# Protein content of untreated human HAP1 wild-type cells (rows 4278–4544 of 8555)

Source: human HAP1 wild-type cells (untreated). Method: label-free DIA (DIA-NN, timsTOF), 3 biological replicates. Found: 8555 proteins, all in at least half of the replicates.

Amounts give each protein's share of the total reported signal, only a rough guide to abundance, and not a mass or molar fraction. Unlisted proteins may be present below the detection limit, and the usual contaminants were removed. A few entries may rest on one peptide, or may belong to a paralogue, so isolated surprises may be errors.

FOXP4 (Forkhead box protein P4) [Q8IVH2]: 40 ppm; TTI1 (TELO2-interacting protein 1 homolog) [O43156]: 40 ppm; CRYZL1 (Quinone oxidoreductase-like protein 1) [O95825]: 40 ppm; ZZEF1 (Zinc finger ZZ-type and EF-hand domain-containing protein 1) [O43149]: 40 ppm; RNF185 (E3 ubiquitin-protein ligase RNF185) [Q96GF1]: 40 ppm; NUF2 (Kinetochore protein Nuf2) [Q9BZD4]: 40 ppm; TBPL1 (TATA box-binding protein-like 1) [P62380]: 40 ppm; MTMR6 (Phosphatidylinositol-3,5-bisphosphate 3-phosphatase MTMR6) [Q9Y217]: 40 ppm; BNIP2 (BCL2/adenovirus E1B 19 kDa protein-interacting protein 2) [Q12982]: 40 ppm; HNMT (Histamine N-methyltransferase) [P50135]: 40 ppm; DYNC2I2 (Cytoplasmic dynein 2 intermediate chain 2) [Q96EX3]: 40 ppm.
CST3 (Cystatin-C) [P01034]: 40 ppm; ARFGEF1 (Brefeldin A-inhibited guanine nucleotide-exchange protein 1) [Q9Y6D6]: 40 ppm; DUS2 (tRNA-dihydrouridine(20) synthase [NAD(P)+]-like) [Q9NX74]: 40 ppm; COMMD9 (COMM domain-containing protein 9) [Q9P000]: 40 ppm; MTFR1 (Mitochondrial fission regulator 1) [Q15390]: 40 ppm; TDRKH (Tudor and KH domain-containing protein) [Q9Y2W6]: 40 ppm; ATXN3 (Ataxin-3) [P54252]: 40 ppm; AMACR (Alpha-methylacyl-CoA racemase) [Q9UHK6]: 40 ppm; GPATCH11 (G patch domain-containing protein 11) [Q8N954]: 40 ppm; SREBF2 (Sterol regulatory element-binding protein 2) [Q12772]: 40 ppm; COMTD1 (Catechol O-methyltransferase domain-containing protein 1) [Q86VU5]: 40 ppm.
GLTP (Glycolipid transfer protein) [Q9NZD2]: 40 ppm; EXOC8 (Exocyst complex component 8) [Q8IYI6]: 40 ppm; TOX4 (TOX high mobility group box family member 4) [O94842]: 40 ppm; TMF1 (TATA element modulatory factor) [P82094]: 40 ppm; DDHD2 (Triacylglycerol hydrolase DDHD2) [O94830]: 40 ppm; OTUD5 (OTU domain-containing protein 5) [Q96G74]: 40 ppm; PDF (Peptide deformylase, mitochondrial) [Q9HBH1]: 40 ppm; CD99 (CD99 antigen) [P14209]: 40 ppm; FNBP4 (Formin-binding protein 4) [Q8N3X1]: 40 ppm; LEMD2 (LEM domain-containing protein 2) [Q8NC56]: 40 ppm; SPIN1 (Spindlin-1) [Q9Y657]: 40 ppm.
EPHA4 (Ephrin type-A receptor 4) [P54764]: 40 ppm; DROSHA (Ribonuclease 3) [Q9NRR4]: 40 ppm; CCDC50 (Coiled-coil domain-containing protein 50) [Q8IVM0]: 40 ppm; SUV39H1 (Histone-lysine N-methyltransferase SUV39H1) [O43463]: 40 ppm; TRAPPC12 (Trafficking protein particle complex subunit 12) [Q8WVT3]: 40 ppm; HERC4 (Probable E3 ubiquitin-protein ligase HERC4) [Q5GLZ8]: 40 ppm; GHDC (GH3 domain-containing protein) [Q8N2G8]: 40 ppm; CDC25C (M-phase inducer phosphatase 3) [P30307]: 40 ppm; UXT (Protein UXT) [Q9UBK9]: 40 ppm; RGPD4 (RanBP2-like and GRIP domain-containing protein 4) [Q7Z3J3]: 40 ppm, detected in 2 of 3; ZHX2 (Zinc fingers and homeoboxes protein 2) [Q9Y6X8]: 40 ppm.
CEP76 (Centrosomal protein of 76 kDa) [Q8TAP6]: 40 ppm; PTPRG (Receptor-type tyrosine-protein phosphatase gamma) [P23470]: 40 ppm; GNPAT (Dihydroxyacetone phosphate acyltransferase) [O15228]: 40 ppm; SHC1 (SHC-transforming protein 1) [P29353]: 40 ppm; TOM1L1 (TOM1-like protein 1) [O75674]: 40 ppm; ZNF330 (Zinc finger protein 330) [Q9Y3S2]: 40 ppm; MRPL46 (Large ribosomal subunit protein mL46) [Q9H2W6]: 40 ppm; RALGAPB (Ral GTPase-activating protein subunit beta) [Q86X10]: 39 ppm; PCCB (Propionyl-CoA carboxylase beta chain, mitochondrial) [P05166]: 39 ppm; TRAM1 (Translocating chain-associated membrane protein 1) [Q15629]: 39 ppm; BIRC5 (Baculoviral IAP repeat-containing protein 5) [O15392]: 39 ppm.
RBPMS (RNA-binding protein with multiple splicing) [Q93062]: 39 ppm; HRAS (GTPase HRas) [P01112]: 39 ppm; ARMC9 (LisH domain-containing protein ARMC9) [Q7Z3E5]: 39 ppm; WDR41 (WD repeat-containing protein 41) [Q9HAD4]: 39 ppm; PASK (PAS domain-containing serine/threonine-protein kinase) [Q96RG2]: 39 ppm; POLR3B (DNA-directed RNA polymerase III subunit RPC2) [Q9NW08]: 39 ppm; RNF14 (E3 ubiquitin-protein ligase RNF14) [Q9UBS8]: 39 ppm; INTS14 (Integrator complex subunit 14) [Q96SY0]: 39 ppm; NT5DC3 (5'-nucleotidase domain-containing protein 3) [Q86UY8]: 39 ppm; SYNJ1 (Synaptojanin-1) [O43426]: 39 ppm; GALE (UDP-glucose 4-epimerase) [Q14376]: 39 ppm.
POM121C (Nuclear envelope pore membrane protein POM 121C) [A8CG34]: 39 ppm; VPS52 (Vacuolar protein sorting-associated protein 52 homolog) [Q8N1B4]: 39 ppm; PKP1 (Plakophilin-1) [Q13835]: 39 ppm; BAP1 (Ubiquitin carboxyl-terminal hydrolase BAP1) [Q92560]: 39 ppm; MIER1 (Mesoderm induction early response protein 1) [Q8N108]: 39 ppm; PXMP2 (Peroxisomal membrane protein 2) [Q9NR77]: 39 ppm; KTI12 (Protein KTI12 homolog) [Q96EK9]: 39 ppm; WIPI2 (WD repeat domain phosphoinositide-interacting protein 2) [Q9Y4P8]: 39 ppm; PRKAA2 (5'-AMP-activated protein kinase catalytic subunit alpha-2) [P54646]: 39 ppm; BLOC1S2 (Biogenesis of lysosome-related organelles complex 1 subunit 2) [Q6QNY1]: 39 ppm; MED4 (Mediator of RNA polymerase II transcription subunit 4) [Q9NPJ6]: 39 ppm.
PRPSAP1 (Phosphoribosyl pyrophosphate synthase-associated protein 1) [Q14558]: 39 ppm; METTL1 (tRNA (guanine-N(7)-)-methyltransferase) [Q9UBP6]: 39 ppm; RNASEH2B (Ribonuclease H2 subunit B) [Q5TBB1]: 39 ppm; UBR2 (E3 ubiquitin-protein ligase UBR2) [Q8IWV8]: 39 ppm; ACTR6 (Actin-related protein 6) [Q9GZN1]: 39 ppm; PALM3 (Paralemmin-3) [A6NDB9]: 39 ppm; BROX (BRO1 domain-containing protein BROX) [Q5VW32]: 39 ppm; AKAP8 (A-kinase anchor protein 8) [O43823]: 39 ppm; TRAPPC2L (Trafficking protein particle complex subunit 2-like protein) [Q9UL33]: 39 ppm; NFKBIA (NF-kappa-B inhibitor alpha) [P25963]: 39 ppm; MIS18A (Protein Mis18-alpha) [Q9NYP9]: 39 ppm.
PTDSS2 (Phosphatidylserine synthase 2) [Q9BVG9]: 39 ppm; GBE1 (1,4-alpha-glucan-branching enzyme) [Q04446]: 39 ppm; AVL9 (Late secretory pathway protein AVL9 homolog) [Q8NBF6]: 39 ppm; CD70 (CD70 antigen) [P32970]: 39 ppm; DUSP3 (Dual specificity protein phosphatase 3) [P51452]: 39 ppm; SPINDOC (Spindlin interactor and repressor of chromatin-binding protein) [Q9BUA3]: 39 ppm; BIN1 (Myc box-dependent-interacting protein 1) [O00499]: 39 ppm; FBXO30 (F-box only protein 30) [Q8TB52]: 39 ppm; PTGR3 (Prostaglandin reductase 3) [Q8N4Q0]: 39 ppm; DSCC1 (Sister chromatid cohesion protein DCC1) [Q9BVC3]: 39 ppm; HDGFL3 (Hepatoma-derived growth factor-related protein 3) [Q9Y3E1]: 39 ppm.
MOB2 (MOB kinase activator 2) [Q70IA6]: 39 ppm; AP5B1 (AP-5 complex subunit beta-1) [Q2VPB7]: 39 ppm; OIP5 (Protein Mis18-beta) [O43482]: 39 ppm; ADAM15 (Disintegrin and metalloproteinase domain-containing protein 15) [Q13444]: 39 ppm; TBC1D1 (TBC1 domain family member 1) [Q86TI0]: 39 ppm; SVBP (Small vasohibin-binding protein) [Q8N300]: 39 ppm; SLC25A16 (Solute carrier family 25 member 16) [P16260]: 39 ppm; BNIP1 (Vesicle transport protein SEC20) [Q12981]: 39 ppm; DGUOK (Deoxyguanosine kinase, mitochondrial) [Q16854]: 39 ppm; DENND4C (DENN domain-containing protein 4C) [Q5VZ89]: 39 ppm; TIMM9 (Mitochondrial import inner membrane translocase subunit Tim9) [Q9Y5J7]: 39 ppm.
RABGEF1 (Rab5 GDP/GTP exchange factor) [Q9UJ41]: 39 ppm; FAM120C (Constitutive coactivator of PPAR-gamma-like protein 2) [Q9NX05]: 39 ppm; HEXIM1 (Protein HEXIM1) [O94992]: 39 ppm; IGSF8 (Immunoglobulin superfamily member 8) [Q969P0]: 39 ppm; NSUN4 (5-cytosine rRNA methyltransferase NSUN4) [Q96CB9]: 39 ppm; TBC1D13 (TBC1 domain family member 13) [Q9NVG8]: 39 ppm; TMSB15A/TMSB15B (Thymosin beta-15A) [P0CG34]: 39 ppm; RAD51 (DNA repair protein RAD51 homolog 1) [Q06609]: 39 ppm; TPRKB (EKC/KEOPS complex subunit TPRKB) [Q9Y3C4]: 39 ppm; NFKB2 (Nuclear factor NF-kappa-B p100 subunit) [Q00653]: 39 ppm; TIMM29 (Mitochondrial import inner membrane translocase subunit Tim29) [Q9BSF4]: 39 ppm.
RNASET2 (Ribonuclease T2) [O00584]: 39 ppm; UFSP2 (Ufm1-specific protease 2) [Q9NUQ7]: 39 ppm; KIAA2013 (Uncharacterized protein KIAA2013) [Q8IYS2]: 39 ppm; AFF4 (AF4/FMR2 family member 4) [Q9UHB7]: 39 ppm; RRP8 (Ribosomal RNA-processing protein 8) [O43159]: 39 ppm; DIPK2A (Divergent protein kinase domain 2A) [Q8NDZ4]: 39 ppm; NT5C3B (7-methylguanosine phosphate-specific 5'-nucleotidase) [Q969T7]: 39 ppm; RAI1 (Retinoic acid-induced protein 1) [Q7Z5J4]: 39 ppm; BBX (HMG box transcription factor BBX) [Q8WY36]: 39 ppm; MBD1 (Methyl-CpG-binding domain protein 1) [Q9UIS9]: 39 ppm; MED12 (Mediator of RNA polymerase II transcription subunit 12) [Q93074]: 39 ppm.
GATB (Glutamyl-tRNA(Gln) amidotransferase subunit B, mitochondrial) [O75879]: 39 ppm; PUS3 (tRNA pseudouridine(38/39) synthase) [Q9BZE2]: 39 ppm; OS9 (Protein OS-9) [Q13438]: 39 ppm; ERGIC3 (Endoplasmic reticulum-Golgi intermediate compartment protein 3) [Q9Y282]: 39 ppm; AP3S2 (AP-3 complex subunit sigma-2) [P59780]: 39 ppm; CEP192 (Centrosomal protein of 192 kDa) [Q8TEP8]: 39 ppm; SEPTIN5 (Septin-5) [Q99719]: 39 ppm; IRF2BPL (Probable E3 ubiquitin-protein ligase IRF2BPL) [Q9H1B7]: 39 ppm; CEP78 (Centrosomal protein of 78 kDa) [Q5JTW2]: 39 ppm; CHML (Rab proteins geranylgeranyltransferase component A 2) [P26374]: 39 ppm; HPS6 (BLOC-2 complex member HPS6) [Q86YV9]: 39 ppm.
ASXL1 (Polycomb group protein ASXL1) [Q8IXJ9]: 39 ppm; PMS2 (Mismatch repair endonuclease PMS2) [P54278]: 39 ppm; ZCCHC3 (Zinc finger CCHC domain-containing protein 3) [Q9NUD5]: 38 ppm; RMND5A (E3 ubiquitin-protein transferase RMND5A) [Q9H871]: 38 ppm; C19orf12 (Protein C19orf12) [Q9NSK7]: 38 ppm; ATN1 (Atrophin-1) [P54259]: 38 ppm; ARPC5L (Actin-related protein 2/3 complex subunit 5-like protein) [Q9BPX5]: 38 ppm; MB21D2 (Nucleotidyltransferase MB21D2) [Q8IYB1]: 38 ppm; HOXA13 (Homeobox protein Hox-A13) [P31271]: 38 ppm; NOPCHAP1 (NOP protein chaperone 1) [Q8N5I9]: 38 ppm; ZNF106 (Zinc finger protein 106) [Q9H2Y7]: 38 ppm.
RSBN1L (Lysine-specific demethylase RSBN1L) [Q6PCB5]: 38 ppm; MAP1A (Microtubule-associated protein 1A) [P78559]: 38 ppm; ATP6V1D (V-type proton ATPase subunit D) [Q9Y5K8]: 38 ppm; ZNF148 (Zinc finger protein 148) [Q9UQR1]: 38 ppm; ECT2 (Protein ECT2) [Q9H8V3]: 38 ppm; DOCK9 (Dedicator of cytokinesis protein 9) [Q9BZ29]: 38 ppm; KIF5C (Kinesin heavy chain isoform 5C) [O60282]: 38 ppm; GDAP1 (Ganglioside-induced differentiation-associated protein 1) [Q8TB36]: 38 ppm; TIMM10 (Mitochondrial import inner membrane translocase subunit Tim10) [P62072]: 38 ppm; SMARCD3 (SWI/SNF-related matrix-associated actin-dependent regulator of chromatin subfamily D member 3) [Q6STE5]: 38 ppm; RRP7A (Ribosomal RNA-processing protein 7 homolog A) [Q9Y3A4]: 38 ppm.
RMND1 (Required for meiotic nuclear division protein 1 homolog) [Q9NWS8]: 38 ppm; USP1 (Ubiquitin carboxyl-terminal hydrolase 1) [O94782]: 38 ppm; MRFAP1 (MORF4 family-associated protein 1) [Q9Y605]: 38 ppm; DHX35 (Probable ATP-dependent RNA helicase DHX35) [Q9H5Z1]: 38 ppm; CACTIN (Splicing factor Cactin) [Q8WUQ7]: 38 ppm; SAC3D1 (SAC3 domain-containing protein 1) [A6NKF1]: 38 ppm; HIRA (Protein HIRA) [P54198]: 38 ppm; TRIT1 (tRNA dimethylallyltransferase) [Q9H3H1]: 38 ppm; LAGE3 (EKC/KEOPS complex subunit LAGE3) [Q14657]: 38 ppm; NSMCE3 (Non-structural maintenance of chromosomes element 3 homolog) [Q96MG7]: 38 ppm; DERPC (Decreased expression in renal and prostate cancer protein) [P0CG12]: 38 ppm.
PURB (Transcriptional regulator protein Pur-beta) [Q96QR8]: 38 ppm; AMZ2 (Archaemetzincin-2) [Q86W34]: 38 ppm; UGGT2 (UDP-glucose:glycoprotein glucosyltransferase 2) [Q9NYU1]: 38 ppm; WIPF2 (WAS/WASL-interacting protein family member 2) [Q8TF74]: 38 ppm; SELENOS (Selenoprotein S) [Q9BQE4]: 38 ppm; ISY1 (Pre-mRNA-splicing factor ISY1 homolog) [Q9ULR0]: 38 ppm; SLC33A1 (Acetyl-coenzyme A transporter 1) [O00400]: 38 ppm; MRPL49 (Large ribosomal subunit protein mL49) [Q13405]: 38 ppm; NDUFC2 (NADH dehydrogenase [ubiquinone] 1 subunit C2) [O95298]: 38 ppm; CCDC9 (Coiled-coil domain-containing protein 9) [Q9Y3X0]: 38 ppm; HSPA12A (Heat shock 70 kDa protein 12A) [O43301]: 38 ppm.
TSR2 (Pre-rRNA-processing protein TSR2 homolog) [Q969E8]: 38 ppm; MAN2A1 (Alpha-mannosidase 2) [Q16706]: 38 ppm; MAP2K6 (Dual specificity mitogen-activated protein kinase kinase 6) [P52564]: 38 ppm; COX17 (Cytochrome c oxidase copper chaperone) [Q14061]: 38 ppm; BCKDHB (2-oxoisovalerate dehydrogenase subunit beta, mitochondrial) [P21953]: 38 ppm; INTS7 (Integrator complex subunit 7) [Q9NVH2]: 38 ppm; ARK2N (Protein ARK2N) [Q96B23]: 38 ppm; ZDHHC13 (Palmitoyltransferase ZDHHC13) [Q8IUH4]: 38 ppm; BCAT2 (Branched-chain-amino-acid aminotransferase, mitochondrial) [O15382]: 38 ppm; MICAL3 ([F-actin]-monooxygenase MICAL3) [Q7RTP6]: 38 ppm; PCBD2 (Pterin-4-alpha-carbinolamine dehydratase 2) [Q9H0N5]: 38 ppm.
NMT2 (Glycylpeptide N-tetradecanoyltransferase 2) [O60551]: 38 ppm; ARMC8 (Armadillo repeat-containing protein 8) [Q8IUR7]: 38 ppm; PITPNA (Phosphatidylinositol transfer protein alpha isoform) [Q00169]: 38 ppm; HCLS1 (Hematopoietic lineage cell-specific protein) [P14317]: 38 ppm; C1orf174 (UPF0688 protein C1orf174) [Q8IYL3]: 38 ppm; NUDT9 (ADP-ribose pyrophosphatase, mitochondrial) [Q9BW91]: 38 ppm; FBXO6 (F-box only protein 6) [Q9NRD1]: 38 ppm; CNOT6 (CCR4-NOT transcription complex subunit 6) [Q9ULM6]: 38 ppm; AK4 (Adenylate kinase 4, mitochondrial) [P27144]: 38 ppm; CANT1 (Soluble calcium-activated nucleotidase 1) [Q8WVQ1]: 38 ppm; GLT8D1 (Glycosyltransferase 8 domain-containing protein 1) [Q68CQ7]: 38 ppm.
FPGS (Folylpolyglutamate synthase, mitochondrial) [Q05932]: 38 ppm; UQCC1 (Ubiquinol-cytochrome c reductase complex assembly factor 1) [Q9NVA1]: 38 ppm; ZNF668 (Zinc finger protein 668) [Q96K58]: 38 ppm; NUDCD3 (NudC domain-containing protein 3) [Q8IVD9]: 38 ppm; SYNGR1 (Synaptogyrin-1) [O43759]: 38 ppm; DYNLT3 (Dynein light chain Tctex-type 3) [P51808]: 38 ppm; IFT22 (Intraflagellar transport protein 22 homolog) [Q9H7X7]: 38 ppm; ABCC4 (ATP-binding cassette sub-family C member 4) [O15439]: 38 ppm; LATS1 (Serine/threonine-protein kinase LATS1) [O95835]: 38 ppm; PNPO (Pyridoxine-5'-phosphate oxidase) [Q9NVS9]: 38 ppm; NADSYN1 (Glutamine-dependent NAD(+) synthetase) [Q6IA69]: 38 ppm.
APTX (Aprataxin) [Q7Z2E3]: 38 ppm; FSAF1 (40S small subunit processome assembly factor 1) [Q8NDD1]: 38 ppm; ARFGEF2 (Brefeldin A-inhibited guanine nucleotide-exchange protein 2) [Q9Y6D5]: 38 ppm; ACSS2 (Acetyl-coenzyme A synthetase, cytoplasmic) [Q9NR19]: 38 ppm; SESN2 (Sestrin-2) [P58004]: 38 ppm; NR2C2AP (Nuclear receptor 2C2-associated protein) [Q86WQ0]: 38 ppm; LYRM4 (LYR motif-containing protein 4) [Q9HD34]: 38 ppm; POLR3C (DNA-directed RNA polymerase III subunit RPC3) [Q9BUI4]: 38 ppm; SYNGR3 (Synaptogyrin-3) [O43761]: 38 ppm; PFKFB3 (6-phosphofructo-2-kinase/fructose-2,6-bisphosphatase 3) [Q16875]: 38 ppm; ECSIT (Evolutionarily conserved signaling intermediate in Toll pathway, mitochondrial) [Q9BQ95]: 38 ppm.
EGLN1 (Egl nine homolog 1) [Q9GZT9]: 38 ppm; ABHD16A (Phosphatidylserine lipase ABHD16A) [O95870]: 38 ppm; ZNF143 (Zinc finger protein 143) [P52747]: 38 ppm; MYH11 (Myosin-11) [P35749]: 38 ppm; COL6A1 (Collagen alpha-1(VI) chain) [P12109]: 38 ppm; ZC3H7A (Zinc finger CCCH domain-containing protein 7A) [Q8IWR0]: 37 ppm; ITGA5 (Integrin alpha-5) [P08648]: 37 ppm; PLEKHA7 (Pleckstrin homology domain-containing family A member 7) [Q6IQ23]: 37 ppm; KBTBD2 (Kelch repeat and BTB domain-containing protein 2) [Q8IY47]: 37 ppm; IMPA2 (Inositol monophosphatase 2) [O14732]: 37 ppm; PDCD4 (Programmed cell death protein 4) [Q53EL6]: 37 ppm.
OCLN (Occludin) [Q16625]: 37 ppm; ARMC10 (Armadillo repeat-containing protein 10) [Q8N2F6]: 37 ppm; IFT172 (Intraflagellar transport protein 172 homolog) [Q9UG01]: 37 ppm; ABCB8 (Mitochondrial potassium channel ATP-binding subunit) [Q9NUT2]: 37 ppm; ANKRD52 (Serine/threonine-protein phosphatase 6 regulatory ankyrin repeat subunit C) [Q8NB46]: 37 ppm; FGFR1 (Fibroblast growth factor receptor 1) [P11362]: 37 ppm; STIM1 (Stromal interaction molecule 1) [Q13586]: 37 ppm; FBN2 (Fibrillin-2) [P35556]: 37 ppm; USP4 (Ubiquitin carboxyl-terminal hydrolase 4) [Q13107]: 37 ppm; HTRA2 (Serine protease HTRA2, mitochondrial) [O43464]: 37 ppm; RAD51C (DNA repair protein RAD51 homolog 3) [O43502]: 37 ppm.
LAMC1 (Laminin subunit gamma-1) [P11047]: 37 ppm; RYBP (RING1 and YY1-binding protein) [Q8N488]: 37 ppm; COMMD6 (COMM domain-containing protein 6) [Q7Z4G1]: 37 ppm; MTIF2 (Translation initiation factor IF-2, mitochondrial) [P46199]: 37 ppm; BRAP (BRCA1-associated protein) [Q7Z569]: 37 ppm; SFT2D3 (Vesicle transport protein SFT2C) [Q587I9]: 37 ppm; UQCC2 (Ubiquinol-cytochrome c reductase complex assembly factor 2) [Q9BRT2]: 37 ppm; TOR1AIP2 (Torsin-1A-interacting protein 2) [Q8NFQ8]: 37 ppm; SPATS2 (Spermatogenesis-associated serine-rich protein 2) [Q86XZ4]: 37 ppm; MRPL30 (Large ribosomal subunit protein uL30m) [Q8TCC3]: 37 ppm; TIPIN (TIMELESS-interacting protein) [Q9BVW5]: 37 ppm.
MCAM (Cell surface glycoprotein MUC18) [P43121]: 37 ppm; COQ8A (Atypical kinase COQ8A, mitochondrial) [Q8NI60]: 37 ppm; XRCC3 (DNA repair protein XRCC3) [O43542]: 37 ppm.